## Ig lambda-1 chain C region (LOC207685) in Mus musculus

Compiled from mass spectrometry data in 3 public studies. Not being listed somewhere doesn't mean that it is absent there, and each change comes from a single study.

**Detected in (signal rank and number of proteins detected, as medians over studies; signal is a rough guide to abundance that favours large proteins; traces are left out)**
  synovial fluid  no. 170 of 2000 (1 study)
  lung neutrophils  no. 1600 of 3800 (1 study)
  bone marrow neutrophils  no. 2100 of 3400 (1 study)

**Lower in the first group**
  DSS-induced colitis vs healthy control — colon of adult C57BL/6 mice — 2.5× (n=2)